**Thr-Ile**

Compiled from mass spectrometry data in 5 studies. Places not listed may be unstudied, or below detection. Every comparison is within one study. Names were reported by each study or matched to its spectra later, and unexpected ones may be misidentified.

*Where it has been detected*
• cultured cells (Eggerthella lenta): 1 study
• cultured cells (Fusobacterium nucleatum): 1 study
• feces (Homo sapiens): 1 study
• fruit (Phoenix dactylifera): 1 study
• hippocampus (Rattus norvegicus): 1 study
• cultured cells (Veillonella parvula): 1 study
• feces (microbial community with Homo sapiens): 1 study

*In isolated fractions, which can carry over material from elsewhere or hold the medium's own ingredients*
• cultured cells, culture medium (Veillonella parvula): 1 study